== ANXA5 (Annexin), Macaca mulatta ==

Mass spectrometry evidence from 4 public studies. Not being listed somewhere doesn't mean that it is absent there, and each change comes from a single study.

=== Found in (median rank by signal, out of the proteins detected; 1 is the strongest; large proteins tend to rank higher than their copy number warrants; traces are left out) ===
spleen [#23 of 6400 (1 study)]
lung [#34 of 6200 (1 study)]
ovary [#31 of 4400 (1 study)]
thyroid gland [#35 of 5000 (1 study)]
pituitary gland [#46 of 7200 (1 study)]
uterus [#45 of 4800 (1 study)]
fallopian tube [#72 of 6400 (1 study)]
aortic arch [#66 of 4800 (1 study)]
stomach [#87 of 6600 (1 study)]
carotid artery [#72 of 4500 (1 study)]
adrenal gland [#93 of 7100 (1 study)]
thymus [#93 of 6800 (1 study)]
skin of back [#84 of 5300 (1 study)]
pancreas [#93 of 5300 (1 study)]
femoral artery [#84 of 3500 (1 study)]
duodenum [#110 of 5900 (1 study)]
kidney [#110 of 5900 (1 study)]
cecum [#120 of 6500 (1 study)]
facial skin [#110 of 3400 (1 study)]
ileocecum [#140 of 5300 (1 study)]
femoral vein [#130 of 3300 (1 study)]
hypothalamus [#180 of 6100 (1 study)]
hippocampus [#380 of 5800 (1 study)]
entorhinal cortex [#180 of 1300 (1 study)]
primary visual cortex [#180 of 1200 (1 study)]
liver [#370 of 4900 (1 study)]
supramarginal gyrus [#410 of 6200 (1 study)]
superior temporal gyrus [#460 of 6000 (1 study)]
seminal plasma [#280 of 1600 (1 study)]
dorsolateral prefrontal cortex [#230 of 1100 (1 study)]
frontal pole [#560 of 6000 (1 study)]
heart [#470 of 3300 (1 study)]
skeletal muscle [#470 of 2000 (1 study)]

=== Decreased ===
gestation day 135 vs day 85, in albumin-depleted amniotic fluid from pregnant rhesus macaques: 1.5× (n=7)